# Gallus gallus Pyruvate dehydrogenase phosphatase regulatory subunit (PDPR)

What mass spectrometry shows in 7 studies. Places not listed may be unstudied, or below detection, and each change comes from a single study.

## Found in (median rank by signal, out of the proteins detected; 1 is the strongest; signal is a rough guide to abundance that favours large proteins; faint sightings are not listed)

• DT40 cells	rank 2100 of 6100 (1 study)
• midbrain	rank 2700 of 5800 (1 study)
• brain	rank 2800 of 6300 (1 study)
• bursa of Fabricius (Gallus gallus with Reticuloendotheliosis virus)	rank 3300 of 5600 (1 study)
• liver	rank 3400 of 5300 (1 study)

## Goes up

• day 6 vs day 1 of chondrogenic culture — chondrogenic micromass cultures from chicken embryonic limb bud chondroprogenitor cells — 2× (n=3)

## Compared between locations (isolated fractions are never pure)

• migrasomes (trypsin) vs cell body — Gallus gallus embryo cells — 2× higher (n=2)